Title: Mgat4d (Alpha-1,3-mannosyl-glycoprotein 4-beta-N-acetylglucosaminyltransferase-like protein MGAT4D), Rattus norvegicus

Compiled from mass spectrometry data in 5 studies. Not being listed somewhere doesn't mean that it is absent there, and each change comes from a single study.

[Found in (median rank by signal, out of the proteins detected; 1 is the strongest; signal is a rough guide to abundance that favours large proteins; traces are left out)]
- spermatids; #830 of 4200 (1 study)
- spermatocytes; #850 of 4300 (1 study)
- testis; #1200 of 2900 (3 studies, 900 to 1700)
- Sertoli cells; #2900 of 4400 (1 study)

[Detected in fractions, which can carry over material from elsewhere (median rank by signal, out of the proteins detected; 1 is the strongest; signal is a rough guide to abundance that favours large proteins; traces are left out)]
- spermatids, manchette; #92 of 1700 (1 study)

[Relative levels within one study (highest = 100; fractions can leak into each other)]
- testis 100

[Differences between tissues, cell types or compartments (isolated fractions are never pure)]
- testis vs liver, both fresh frozen — Rattus norvegicus — quantified only in testis frozen (n=4)
- testis vs kidney — Rattus norvegicus — quantified only in testis (n=4)